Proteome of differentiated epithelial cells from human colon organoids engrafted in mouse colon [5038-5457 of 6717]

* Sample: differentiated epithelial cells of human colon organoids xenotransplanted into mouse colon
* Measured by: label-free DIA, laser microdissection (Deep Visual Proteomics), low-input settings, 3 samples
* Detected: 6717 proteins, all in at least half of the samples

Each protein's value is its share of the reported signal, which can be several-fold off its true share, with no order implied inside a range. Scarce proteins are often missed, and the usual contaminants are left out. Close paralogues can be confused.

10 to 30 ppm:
gene	accession
AASS	Q9UDR5
ABI2	Q9NYB9
ACAP1	Q15027
ACP6	Q9NPH0
ACP7	Q6ZNF0
ACYP1	P07311
ACYP2	P14621
ADAM15	Q13444
ADAM17	P78536
ADO	Q96SZ5
ADPGK	Q9BRR6
AFM	P43652
AGAP1	Q9UPQ3
AGFG2	O95081
AGTRAP	Q6RW13
AKAP10	O43572
AKT2	P31751
ALDH1A2	O94788
ANAPC2	Q9UJX6
ANAPC5	Q9UJX4
ANKRD17	O75179
ANKRD28	O15084
ANKRD30B	Q9BXX2
ANKRD44	Q8N8A2
ANKRD52	Q8NB46
ANKS1A	Q92625
AP1AR	Q63HQ0
AP4M1	O00189
ARHGAP21	Q5T5U3
ARMC6	Q6NXE6
ARMCX3	Q9UH62
ARRDC1	Q8N5I2
ARSD	P51689
ASDURF	L0R819
ATAD2	Q6PL18
ATM	Q13315
ATP9B	O43861
AZU1	P20160
BAHCC1	Q9P281
BCL7C	Q8WUZ0
BLOC1S5	Q8TDH9
BMP2K	Q9NSY1
BORCS7	Q96B45
BPTF	Q12830
BUD31	P41223
C11orf98	E9PRG8
C14orf119	Q9NWQ9
C17orf75	Q9HAS0
C9orf78	Q9NZ63
CALCOCO1	Q9P1Z2
CALCOCO2	Q13137
CAMKK2	Q96RR4
CARD10	Q9BWT7
CARNMT1	Q8N4J0
CASKIN2	Q8WXE0
CBLC	Q9ULV8
CC2D1B	Q5T0F9
CCDC88C	Q9P219
CDC26	Q8NHZ8
CDC37L1	Q7L3B6
CDC42EP5	Q6NZY7
CDK5	Q00535
CDS1	Q92903
CENPC	Q03188
CES3	Q6UWW8
CFAP298	P57076
CHKA	P35790
CLCN2	P51788
CLK3	P49761
CLN6	Q9NWW5
CMTM6	Q9NX76
CMTR2	Q8IYT2
CNOT7	Q9UIV1
CNTRL	Q7Z7A1
COIL	P38432
COMMD8	Q9NX08
COQ6	Q9Y2Z9
CRACR2B	Q8N4Y2
CRTAP	O75718
CST1	P01037
CTH	P32929
CUL7	Q14999
CUTC	Q9NTM9
CWC22	Q9HCG8
CWH43	Q9H720
CYB5R2	Q6BCY4
CYP4F12	Q9HCS2
DDX10	Q13206
DDX20	Q9UHI6
DDX31	Q9H8H2
DDX49	Q9Y6V7
DENND2B	P78524
DGAT1	O75907
DHRS3	O75911
DHX29	Q7Z478
DHX57	Q6P158
DICER1	Q9UPY3
DLGAP4	Q9Y2H0
DNAAF10	Q96MX6
DNAH9	Q9NYC9
DNAJC21	Q5F1R6
DNAJC5	Q9H3Z4
DNASE2	O00115
DNM1	Q05193
DOCK11	Q5JSL3
DOCK8	Q8NF50
DPCD	Q9BVM2
DPY19L1	A0A1B0GW05
DTNA	Q9Y4J8
DTNBP1	Q96EV8
DTX2	Q86UW9
EBAG9	O00559
ECT2	Q9H8V3
EFR3A	Q14156
EIF2AK4	Q9P2K8
EIF2D	P41214
ELF1	P32519
EMC10	Q5UCC4
EOGT	Q5NDL2
EP400	Q96L91
EPB41L5	Q9HCM4
EPHA2	P29317
EPM2AIP1	Q7L775
ERAP2	Q6P179
ERCC5	P28715
ERLEC1	Q96DZ1
EXD2	Q9NVH0
EXOC6	Q8TAG9
EXOSC1	Q9Y3B2
EXPH5	Q8NEV8
FA2H	Q7L5A8
FAR1	Q8WVX9
FAR2	Q96K12
FARP1	Q9Y4F1
FBXL18	Q96ME1
FCGRT	P55899
FHOD1	Q9Y613
FIG4	Q92562
FNTB	P49356
FOXP1	Q9H334
FUT4	P22083
GBA3	Q9H227
GDAP2	Q9NXN4
GEMIN4	P57678
GEMIN8	Q9NWZ8
GFER	P55789
GGA3	Q9NZ52
GGT6	Q6P531
GINS4	Q9BRT9
GJB3	O75712
GLE1	Q53GS7
GLMN	Q92990
GLT8D1	Q68CQ7
GMFG	O60234
GNPTG	Q9UJJ9
GPCPD1	Q9NPB8
GPN1	Q9HCN4
GPT2	Q8TD30
GTF2E2	P29084
GUCY2C	P25092
GUK1	Q16774
HAUS3	Q68CZ6
HDAC2	Q92769
HIP1	O00291
HKDC1	Q2TB90
HLTF	Q14527
HMGCR	P04035
HRAS	P01112
IDS	P22304
IFT25	Q9Y547
IFT27	Q9BW83
INO80E	Q8NBZ0
INTS10	Q9NVR2
IPO11	Q9UI26
IRAG1	Q9Y6F6
ISG20	Q96AZ6
ISY1	Q9ULR0
JAG1	P78504
KCTD3	Q9Y597
KDELR3	O43731
KDF1	Q8NAX2
KDM5C	P41229
KIF13A	Q9H1H9
KIF4A	O95239
KIFC1	Q9BW19
KRTCAP3	Q53RY4
LATS1	O95835
LDAH	Q9H6V9
LEFTY1	O75610
LLGL1	Q15334
LONP2	Q86WA8
LPGAT1	Q92604
LRRC57	Q8N9N7
LRRC7	Q96NW7
LRRC8A	Q8IWT6
LSM5	Q9Y4Y9
LYAR	Q9NX58
MAEA	Q7L5Y9
MAGI3	Q5TCQ9
MANBA	O00462
MAP1B	P46821
MAP1LC3B	Q9GZQ8
MAP3K5	Q99683
MAP7D2	Q96T17
MAPK8	P45983
MAPKAPK3	Q16644
MBOAT2	Q6ZWT7
MBP	P02686
MEAK7	Q6P9B6
MED15	Q96RN5
MED16	Q9Y2X0
MED17	Q9NVC6
MET	P08581
METTL1	Q9UBP6
METTL17	Q9H7H0
MFSD10	Q14728
MICALL1	Q8N3F8
MMP24OS	A0A0U1RRL7
MOB3A	Q96BX8
MOGAT2	Q3SYC2
MORC2	Q9Y6X9
MRGBP	Q9NV56
MRM1	Q6IN84
MRPS14	O60783
MTFMT	Q96DP5
MTG2	Q9H4K7
MTMR12	Q9C0I1
MTMR6	Q9Y217
MTRES1	Q9P0P8
MTUS1	Q9ULD2
MUC7	Q8TAX7
NAA16	Q6N069
NAA20	P61599
NCKIPSD	Q9NZQ3
NCOA6	Q14686
NDC1	Q9BTX1
NEDD1	Q8NHV4
NEDD9	Q14511
NF1	P21359
NMNAT1	Q9HAN9
NMT2	O60551
NOC3L	Q8WTT2
NOL12	Q9UGY1
NOX1	Q9Y5S8
NSMCE2	Q96MF7
NTHL1	P78549
NUBP1	P53384
NUBP2	Q9Y5Y2
OAS1	P00973
OGFOD3	Q6PK18
OSBPL10	Q9BXB5
OSBPL11	Q9BXB4
OSBPL2	Q9H1P3
OSBPL3	Q9H4L5
OTUD6B	Q8N6M0
OXR1	Q8N573
PABPC3	Q9H361
PAIP2	Q9BPZ3
PARP14	Q460N5
PBK	Q96KB5
PCMTD1	Q96MG8
PDCL	Q13371
PDE6D	O43924
PELO	Q9BRX2
PEX5	P50542
PHKA2	P46019
PHRF1	Q9P1Y6
PKLR	P30613
PLA2G4F	Q68DD2
PLEKHF2	Q9H8W4
PLEKHG6	Q3KR16
PLIN4	Q96Q06
PLXNA1	Q9UIW2
PLXNB1	O43157
PMM1	Q92871
PNKD	Q8N490
PODN	Q7Z5L7
POLD3	Q15054
POLR1B	Q9H9Y6
POLR3C	Q9BUI4
POLRMT	O00411
POM121C	A8CG34
POP1	Q99575
PPHLN1	Q8NEY8
PPM1F	P49593
PPP2R2D	Q66LE6
PPP4R3B	Q5MIZ7
PPP6R1	Q9UPN7
PREPL	Q4J6C6
PRKCI	P41743
PRKD2	Q9BZL6
PRPF39	Q86UA1
PRPH	P41219
PSAPL1	Q6NUJ1
PTPMT1	Q8WUK0
PUSL1	Q8N0Z8
PXDN	Q92626
QRSL1	Q9H0R6
RAB24	Q969Q5
RAI1	Q7Z5J4
RAP1GAP2	Q684P5
RAPGEF6	Q8TEU7
RAPH1	Q70E73
RASA2	Q15283
RASSF7	Q02833
RBCK1	Q9BYM8
RBFOX2	O43251
RBM45	Q8IUH3
RBM6	P78332
RBMX2	Q9Y388
RBP2	P50120
RC3H1	Q5TC82
RCOR3	Q9P2K3
REEP3	Q6NUK4
REEP4	Q9H6H4
REEP6	Q96HR9
RENBP	P51606
RETREG2	Q8NC44
RHBDD2	Q6NTF9
RIDA	P52758
RIN1	Q13671
RINT1	Q6NUQ1
RNF123	Q5XPI4
RPF1	Q9H9Y2
RPF2	Q9H7B2
RPL7L1	Q6DKI1
RPS6KB1	P23443
RREB1	Q92766
RTKN	Q9BST9
SAAL1	Q96ER3
SCOC	Q9UIL1
SDR16C5	Q8N3Y7
SEC61G	P60059
SEL1L3	Q68CR1
SEPTIN5	Q99719
SF3B5	Q9BWJ5
SFXN4	Q6P4A7
SHARPIN	Q9H0F6
SIDT2	Q8NBJ9
SIRT3	Q9NTG7
SLC1A4	P43007
SLC25A40	Q8TBP6
SLC35A1	P78382
SLC35B3	Q9H1N7
SLC5A1	P13866
SLC9A6	Q92581
SMARCD1	Q96GM5
SMG8	Q8ND04
SNX29	Q8TEQ0
SPNS1	Q9H2V7
SRCAP	Q6ZRS2
SRP19	P09132
STARD7	Q9NQZ5
STAT2	P52630
STRN4	Q9NRL3
STX17	P56962
SUGP1	Q8IWZ8
SYNE3	Q6ZMZ3
TAF9	Q16594
TASOR	Q9UK61
TBC1D1	Q86TI0
TBCEL	Q5QJ74
TBXAS1	P24557
TC2N	Q8N9U0
TCAF1	Q9Y4C2
TDRD3	Q9H7E2
TFEB	P19484
THSD4	Q6ZMP0
TMEM126B	Q8IUX1
TMEM128	Q5BJH2
TMEM181	Q9P2C4
TMEM201	Q5SNT2
TMEM259	Q4ZIN3
TMPPE	Q6ZT21
TMUB1	Q9BVT8
TNS2	Q63HR2
TPRG1	Q6ZUI0
TRAF3IP2	O43734
TRAPPC10	P48553
TRAPPC11	Q7Z392
TRIM26	Q12899
TRIM27	P14373
TRIM36	Q9NQ86
TRIM4	Q9C037
TRMT1	Q9NXH9
TRPT1	Q86TN4
TRUB1	Q8WWH5
TUBAL3	A6NHL2
UBAP1	Q9NZ09
UBE2C	O00762
UBE2H	P62256
UBE2T	Q9NPD8
UBL3	O95164
UBP1	Q9NZI7
UCK2	Q9BZX2
UCKL1	Q9NWZ5
UNK	Q9C0B0
USP11	P51784
USP4	Q13107
USP54	Q70EL1
UTP4	Q969X6
VARS2	Q5ST30
VSNL1	P62760
VWA2	Q5GFL6
WBP4	O75554
WDR46	O15213
WDR91	A4D1P6
WIPI1	Q5MNZ9
WIPI2	Q9Y4P8
WIZ	O95785
XPNPEP3	Q9NQH7
XRCC4	Q13426
YIPF5	Q969M3
ZC3H7B	Q9UGR2
ZGPAT	Q8N5A5
ZMYM2	Q9UBW7
ZNF106	Q9H2Y7
ZNF143	P52747
ZNF22	P17026
ZNHIT2	Q9UHR6